**Proteins co-purifying with GFP-tagged wild-type VE-cadherin from human umbilical vein endothelial cells**

VE-cadherin (CDH5) is the adhesion molecule of endothelial adherens junctions. Its extracellular domain binds VE-cadherin on neighbouring cells, and its cytoplasmic tail links to the actin cytoskeleton through p120-, β- and α-catenin. Human umbilical vein endothelial cells were lentivirally transduced with C-terminally GFP-tagged wild-type human VE-cadherin and grown to confluent monolayers. The tagged protein was pulled down on GFP-trap beads and compared with pull-downs from cells expressing GFP alone.

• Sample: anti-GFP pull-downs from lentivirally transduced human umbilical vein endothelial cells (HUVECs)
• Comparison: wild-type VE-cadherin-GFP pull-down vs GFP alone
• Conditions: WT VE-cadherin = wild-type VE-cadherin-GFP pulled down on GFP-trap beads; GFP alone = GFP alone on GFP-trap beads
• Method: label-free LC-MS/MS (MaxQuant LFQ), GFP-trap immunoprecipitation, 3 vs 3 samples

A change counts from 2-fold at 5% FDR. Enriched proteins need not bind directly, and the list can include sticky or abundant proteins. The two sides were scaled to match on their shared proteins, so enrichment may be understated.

Of 1458 proteins tested, 13 were enriched.

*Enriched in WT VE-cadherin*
Cadherin-5 (CDH5): 170-fold, 3/3 agree, q=0.0003; Catenin beta-1 (CTNNB1): 71-fold, 3/3 agree, q=0.0001; Catenin alpha-1 (CTNNA1): 38-fold, 3/3 agree, q=2e-05; Kelch-like ECH-associated protein 1 (KEAP1): 13-fold, 3/3 agree, q=0.0001; Gap junction alpha-1 protein (GJA1): 7-fold, 3/3 agree, q=0.01; Junction plakoglobin (JUP): 6.5-fold, 3/3 agree, q=0.02; Caveolin-1 (CAV1): 4.9-fold, 3/3 agree, q=0.02; Catenin delta-1 (CTNND1): 2.8-fold, 3/3 agree, q=0.01; 26S proteasome non-ATPase regulatory subunit 1 (PSMD1): 2.6-fold, 3/3 agree, q=0.02.

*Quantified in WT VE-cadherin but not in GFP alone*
Rab GTPase-activating protein 1 (RABGAP1): 3/3 replicates; Splicing regulator ARVCF (ARVCF): 3/3 replicates; Plakophilin-4 (PKP4): 3/3 replicates; Rho GTPase-activating protein 23 (ARHGAP23): 3/3 replicates.

Besides the bait, the most enriched proteins include β-catenin, α-catenin and plakoglobin. p120-catenin (CTNND1) is enriched more modestly. The related armadillo proteins ARVCF and plakophilin-4 were detected only with the bait. Connexin-43, caveolin-1, KEAP1 and the Rho GAP ARHGAP23 also co-purify, consistent with a junctional complex that extends beyond the catenins. The bait is overexpressed on top of endogenous VE-cadherin, and enrichment in a pull-down reflects association and not cellular abundance.